Macaca fascicularis CORO1C – Coronin [A0A2K5VJQ3]

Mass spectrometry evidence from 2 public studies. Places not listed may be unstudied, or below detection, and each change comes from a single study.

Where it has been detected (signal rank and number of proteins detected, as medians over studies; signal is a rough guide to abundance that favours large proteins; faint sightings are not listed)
liver [no. 830 of 4300 (1 study)]
cerebral cortex [no. 1300 of 5300 (1 study)]
spinal cord [no. 1400 of 5200 (1 study)]